== Homo sapiens Disintegrin and metalloproteinase domain-containing protein 8 (ADAM8) ==

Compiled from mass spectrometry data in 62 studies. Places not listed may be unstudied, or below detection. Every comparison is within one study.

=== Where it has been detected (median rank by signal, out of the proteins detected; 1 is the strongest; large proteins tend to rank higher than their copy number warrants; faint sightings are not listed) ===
blood neutrophils; no. 880 of 3500 (10 studies, middle half 660 to 980)
vertebra; no. 1400 of 5700 (1 study)
SU.86.86 cells; no. 1900 of 7900 (1 study)
neutrophils; no. 1200 of 3000 (4 studies, 770 to 1400)
mature monocyte-derived dendritic cells (Homo sapiens with human herpesvirus 2); no. 1700 of 3800 (1 study)
monocyte-derived mature dendritic cells; no. 1900 of 3900 (1 study)
monocyte-derived mature dendritic cells (Homo sapiens with Human alphaherpesvirus 2); no. 1900 of 3900 (1 study)
mature monocyte-derived dendritic cells; no. 2000 of 3800 (1 study)
bronchial epithelial cells (Homo sapiens with Severe acute respiratory syndrome coronavirus 2); no. 2500 of 5400 (1 study)
mature monocyte-derived dendritic cells (Homo sapiens with human herpesvirus 1); no. 2200 of 3800 (1 study)
monocyte-derived mature dendritic cells (Homo sapiens with Human alphaherpesvirus 1); no. 2300 of 3900 (1 study)
JJN-3 cells; no. 3400 of 8400 (1 study)
low-density neutrophils; no. 2100 of 3100 (1 study)
LM2 cells; no. 3400 of 7400 (1 study)
placenta barrier model; no. 3400 of 7200 (1 study)
T2 cells; no. 2800 of 4700 (1 study)
bronchoalveolar lavage fluid; no. 2800 of 4600 (1 study)
MDA-MB-231 cells; no. 3300 of 6400 (11 studies, middle half 2200 to 4000)
T cells; no. 3200 of 5100 (1 study)
MM.1S cells; no. 3600 of 6100 (4 studies, 2800 to 4800)
bronchial epithelial cells (Homo sapiens with Severe acute respiratory syndrome-related coronavirus); no. 3600 of 5400 (1 study)
MFM223 and MDA-MB-231 cells; no. 4300 of 6900 (1 study)
SD-1 cells; no. 4000 of 5700 (1 study)
PSN1 cells; no. 5000 of 8900 (1 study)
jejunal enteroids; no. 4700 of 6700 (1 study)
PC-3 cells; no. 5500 of 8300 (2 studies, 5100 to 5900)
A431 cells; no. 5400 of 7900 (1 study)

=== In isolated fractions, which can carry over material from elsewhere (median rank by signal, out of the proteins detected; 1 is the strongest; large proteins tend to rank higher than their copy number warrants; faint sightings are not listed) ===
CD14+ monocytes, cell surface; no. 82 of 500 (1 study)

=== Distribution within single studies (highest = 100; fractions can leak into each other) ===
SUM149PT cells 100, BT-20 cells 20, HCC1419 cells 15, MDA-MB-157 cells 14, down to CAL-51 cells 11
MDA-MB-231 cells 100, SUM185PE cells 73, MDA-MB-453 cells 52, MDA-MB-468 cells 51, down to HCC2157 cells 47
SU.86.86 cells 100, KYSE-270 cells 1
vertebra 100, pelvis 15
NCI-H1437 cells culture medium 100
fractions of MDA-MB-231 cells: motile vesicles 100, blebbisomes 44, small extracellular vesicles 39, large extracellular vesicles 17

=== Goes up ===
nsp15 K290A EndoU mutant vs wild-type SARS-CoV-2 (72 h) [human stem cell-derived lung alveolar type II epithelial cells]: quantified only in K290A 72h (n=3)
SARS-CoV-2 infection vs mock, both vehicle-treated [primary normal human bronchial epithelial cells (NHBE) grown in culture]: 3.4-fold (n=6)
FBL knockdown vs scrambled control, 96 h [cultured human cells]: 1.4-fold (n=3)
STM METTL3 inhibitor vs DMSO [cultured human cells]: 1.3-fold (n=4)
TGFB1 (10 ng/mL, 48 h) vs untreated [human HCCLM3 hepatocellular carcinoma cells]: 2.7-fold (n=3)
palbociclib (7 days) vs DMSO, in serum-containing medium [human MDA-MB-231 breast cancer cells]: 1.9-fold (n=2)
radioresistant vs parental (radiosensitive) [human MDA-MB-231 triple-negative breast cancer cells]: 3.3-fold (n=3)
2% DMSO vs N2B27 medium without DMSO [human naive pluripotent stem cells differentiated in 2D culture toward trophectoderm]: 2.3-fold

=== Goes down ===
gefitinib (48 h) vs untreated, both with control siRNA [human A431 epidermoid carcinoma cells]: 1.4-fold (n=3)
DZNep vs vehicle, SARS-CoV-2 infected [primary normal human bronchial epithelial cells (NHBE) grown in culture]: 3.2-fold (n=6)
SARS-CoV-2 infection (24 h) vs mock [human Calu-3 cells]: 1.5-fold (n=3)
apical-out suspension culture vs Matrigel culture, both in differentiation medium for 6 days [human jejunal enteroids derived from adult stem cells]: 10-fold (n=4)
palbociclib (7 days) vs DMSO [serum-free culture medium of human MDA-MB-231 breast cancer cells]: 1.6-fold (n=3)
BMH-21 (18 h) vs untreated [human MDA-MB-231 breast cancer cells]: 1.7-fold (n=5)

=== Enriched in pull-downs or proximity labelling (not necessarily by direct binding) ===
Ac4GalNAz-labelled pull-down vs vehicle (DMSO) pull-down [streptavidin pull-downs of newly synthesized extracellular matrix proteins from human NCI-H358 lung carcinoma cells grown in decellularized rat lung scaffolds]: quantified only in scaffold Ac4GalNAz (n=3)

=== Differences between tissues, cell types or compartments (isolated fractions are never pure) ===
membrane/organelle fraction vs cytosol, resting cells [Homo sapiens CD4+ T cells]: 1.7-fold higher (n=3)
low-density vs normal-density neutrophils, both after surgery [Homo sapiens]: 4.1-fold lower (n=4)
MoVes vs small EVs [extracellular vesicles from human MDA-MB-231 breast cancer cells]: 2.6-fold higher (n=3)
RS4;11 B-ALL cells vs EBV B lymphoblastoid cells [Homo sapiens cell surface]: quantified only in EBV B cells (n=3)
skull vs pelvis [Homo sapiens]: 9.9-fold higher (n=15)